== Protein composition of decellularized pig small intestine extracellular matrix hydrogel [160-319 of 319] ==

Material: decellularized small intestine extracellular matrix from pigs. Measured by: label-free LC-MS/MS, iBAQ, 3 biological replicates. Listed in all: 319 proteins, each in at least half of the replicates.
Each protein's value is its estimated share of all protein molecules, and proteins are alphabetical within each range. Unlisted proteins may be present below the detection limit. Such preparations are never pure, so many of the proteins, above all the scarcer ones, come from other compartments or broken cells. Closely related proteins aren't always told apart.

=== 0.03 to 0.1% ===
Gene name	Accession	Description
ARHGDIA	E7EI20	Rho GDP dissociation inhibitor alpha
CCL25	Q4PR21	C-C motif chemokine 25
DDX17	A0A287BEA5	Uncharacterized protein
HRG	F1SFI5	Uncharacterized protein
LCP1	F1RK02	Uncharacterized protein
LTBP4	A0A287BGV1	Uncharacterized protein
PLG	P06867	Plasminogen
RPS18	P62272	Small ribosomal subunit protein uS13
RPS5	F2Z5E6	Uncharacterized protein
SYNM	A0A287B600	Synemin
TINAG	I3L9E7	Uncharacterized protein

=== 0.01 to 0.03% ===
Gene	Protein id	Protein name
AGR2	A0A287AM82	Uncharacterized protein
ALDOA	A0A286ZYX8	Fructose-bisphosphate aldolase
ANXA1	P19619	Annexin A1
ARPC4	B5APU9	Actin-related protein 2/3 complex subunit 4
ATP5F1A	P80021	ATP synthase F(1) complex subunit alpha, mitochondrial
CLIC1	A0A286ZVF0	Chloride intracellular channel protein
COL15A1	A0A287AX97	Uncharacterized protein
COL18A1	A0A286ZIL9	Uncharacterized protein
COL4A2	F1RLL9	Uncharacterized protein
COL5A2	F1RXW0	Uncharacterized protein
DBNL	A0A287ADG1	Uncharacterized protein
DDX39B	Q29024	Spliceosome RNA helicase DDX39B
DDX3Y	A0A287BG53	Uncharacterized protein
DDX6	A0A287AZJ4	Uncharacterized protein
ECM1	A0A287BHL7	Uncharacterized protein
EEF2	A0A287AWI9	Uncharacterized protein
EFHD2	F1SUW3	Uncharacterized protein
EIF5A	A0A287B356	Eukaryotic translation initiation factor 5A
FBLN1	F1SM61	Fibulin-1
FBN2	F1RKK1	Uncharacterized protein
FLNC	A0A286ZRX8	Uncharacterized protein
FMOD	F1S6B5	Fibromodulin
FUS	K7GSY7	Uncharacterized protein
G6PD	A0A286ZY10	Glucose-6-phosphate 1-dehydrogenase
GC	I3LN42	Uncharacterized protein
GSN	P20305	Gelsolin
H1FX	F1SPG1	Uncharacterized protein
HADHB	F1SDN2	Uncharacterized protein
HNRNPC	A0A287AJY0	Uncharacterized protein
HNRNPH1	I3L816	Uncharacterized protein
HSP90AB1	A0A287A9T4	Uncharacterized protein
HSPE1	F1SMZ6	Uncharacterized protein
IDH2	P33198	Isocitrate dehydrogenase [NADP], mitochondrial
KRT14	A0A287BN15	Uncharacterized protein
KRT8	A0A287A8E9	Uncharacterized protein
LAMA4	F1RZM4	Uncharacterized protein
LAMB1	F1SAE9	Uncharacterized protein
LOX	P45845	Protein-lysine 6-oxidase
MYH9	F1SKJ1	Uncharacterized protein
MYLK	A0A287A9P3	Myosin light chain kinase, smooth muscle
NID2	A0A287AKJ2	Uncharacterized protein
OGN	A0A0H5ANC0	Osteoglycin/mimecan
OSTF1	Q8MJ49	Osteoclast-stimulating factor 1
PALLD	F1RIW3	Uncharacterized protein
PARVA	I3L973	Uncharacterized protein
PDCD5	F1RNX2	Programmed cell death protein 5
PDLIM3	Q6QGC0	PDZ and LIM domain protein 3
PFN1	F1RFY1	Profilin
PKM	A0A286ZI36	Pyruvate kinase
PTBP1	Q29099	Polypyrimidine tract-binding protein 1
PYGB	F1RQQ7	Alpha-1,4 glucan phosphorylase
RAB10	F2Z5F2	Uncharacterized protein
RACK1	P63246	Small ribosomal subunit protein RACK1
RBMXL1	K7GRX3	Uncharacterized protein
RCN1	F1SGP8	Uncharacterized protein
RPL13A	A0A287B929	60S ribosomal protein L13a
RPL24	F2Z5Q2	Uncharacterized protein
RPL4	F1SJJ5	60S ribosomal protein L4
RPL7	A0A287A8T0	Uncharacterized protein
RPLP0	Q29214	Large ribosomal subunit protein uL10
RPS13	P62279	Small ribosomal subunit protein uS15
RPS16	Q29201	Small ribosomal subunit protein uS9
RPS26	P49171	Small ribosomal subunit protein eS26
RPS3	Q0Z8U2	Small ribosomal subunit protein uS3
RPS7	I3L5B2	40S ribosomal protein S7
RPS9	Q29197	Small ribosomal subunit protein uS4
RSU1	F1RW98	Uncharacterized protein
SEC31A	A0A287B0H0	Uncharacterized protein
SERPINH1	A0A286ZRU9	Uncharacterized protein
SFPQ	A0A287BRG3	Uncharacterized protein
SLC25A4	A0A286ZIE8	Uncharacterized protein
SLC25A6	Q6QRN9	ADP/ATP translocase 3
SYNPO2	F1S156	Uncharacterized protein
tkt	A8U4R4	Transketolase
TNXB	K7GRK7	Uncharacterized protein
TUBA1A	P02550	Tubulin alpha-1A chain
VCAN	F1SX62	Versican

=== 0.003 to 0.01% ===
Symbol	Accession	Name
ACTN4	A0A287A4Q7	Uncharacterized protein
AHNAK	A0A287A608	Uncharacterized protein
ANXA11	F1S2E2	Annexin
AOC1	Q9TRC7	Diamine oxidase [copper-containing]
ARF5	B9V4F0	ADP-ribosylation factor 5
ARPC1B	B5APU6	Actin-related protein 2/3 complex subunit
ATP5F1B	F1SLA0	ATP synthase subunit beta
BHMT	Q95332	Betaine--homocysteine S-methyltransferase 1
CALR	P28491	Calreticulin
CAMK2G	A0A287BS43	Calcium/calmodulin-dependent protein kinase II isoform gamma-B
COL7A1	F1SKM1	Collagen type VII alpha 1 chain
CRYAB	Q7M2W6	Alpha-crystallin B chain
CTTN	A0A287B8E9	Uncharacterized protein
DCLK1	A0A286ZLR2	Uncharacterized protein
EHD2	I3LD72	Uncharacterized protein
FGL2	F6Q194	Uncharacterized protein
GALK1	F1RVY7	Uncharacterized protein
GOT2	P00506	Aspartate aminotransferase, mitochondrial
HNRNPA1	Q06A94	Heterogeneous nuclear ribonucleoprotein A1
HNRNPM	A0A287AJ89	Uncharacterized protein
HSD17B10	K7GP28	Uncharacterized protein
HSPA4	F1RI15	Uncharacterized protein
ILK	I3L9C8	Uncharacterized protein
ITIH1	Q29052	Inter-alpha-trypsin inhibitor heavy chain H1
ITIH2	O02668	Inter-alpha-trypsin inhibitor heavy chain H2
LAMB3	F1SF45	Uncharacterized protein
LOXL1	F1SIC9	Uncharacterized protein
MATR3	A0A286ZLA4	Uncharacterized protein
MDH2	P00346	Malate dehydrogenase, mitochondrial
MYO1C	I3LIL4	Uncharacterized protein
NDUFA4	I3LJI1	Uncharacterized protein
NPNT	A0A287AU52	Uncharacterized protein
NT5C2	A0A287BPV2	Uncharacterized protein
OTUB1	C5H0C6	Ubiquitin thioesterase
PLEC	A0A287BNK7	Uncharacterized protein
PPIB	A0A286ZW70	Peptidyl-prolyl cis-trans isomerase
PPP1CB	P61292	Serine/threonine-protein phosphatase PP1-beta catalytic subunit
RPS10	F1RZ28	Uncharacterized protein
RPS4X	A0A287B771	40S ribosomal protein S4
SERPINF1	Q0PM28	Pigment epithelium-derived factor
SMTN	F1RPD7	Uncharacterized protein
SQOR	A0A287BF08	Uncharacterized protein
STAT1	Q764M5	Signal transducer and activator of transcription 1
TARDBP	A0A287B160	Uncharacterized protein
VWA1	A0A287BKP9	Uncharacterized protein

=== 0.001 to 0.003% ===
Gene name	Accession	Protein name
C4A	F1RQW2	Uncharacterized protein
DHX9	F1S666	Uncharacterized protein
GFPT1	F1SPM7	Uncharacterized protein
HADHA	Q29554	Trifunctional enzyme subunit alpha, mitochondrial
HMCN2	F1S0Y1	Uncharacterized protein
IQGAP1	F1RMJ4	Uncharacterized protein
ITGB1	Q9GLP0	Integrin beta-1
KRT75	A0A287APM4	Uncharacterized protein
LDHB	P00336	L-lactate dehydrogenase B chain
LMOD1	A0A286ZWL1	Uncharacterized protein
MVP	I3LQ79	Uncharacterized protein
NUMA1	A0A286ZN81	Uncharacterized protein
TUBB2B	A0A287AZ37	Tubulin beta chain
TUBB6	A0A287B749	Tubulin beta chain
TUFM	F1RFI1	Elongation factor Tu
VCP	P03974	Transitional endoplasmic reticulum ATPase
VDAC2	Q9MZ15	Non-selective voltage-gated ion channel VDAC2
VPS35	A0A286ZU91	Vacuolar protein sorting-associated protein 35

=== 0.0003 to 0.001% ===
Gene	Accession	Name
CLTC	I3LGD4	Clathrin heavy chain
COL3A1	A0A286ZQ85	Uncharacterized protein
CORO1C	F1RGA9	Coronin
DYNC1H1	A0A287B9W3	Uncharacterized protein
SPTBN1	A0A286ZNC7	Spectrin beta chain

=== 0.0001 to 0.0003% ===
Gene	Accession	Name
DMD	Q5GN48	Dystrophin
FASN	I3LC73	Uncharacterized protein
MYBBP1A	F1RGP1	Uncharacterized protein
SPTAN1	A0A287AMR4	Uncharacterized protein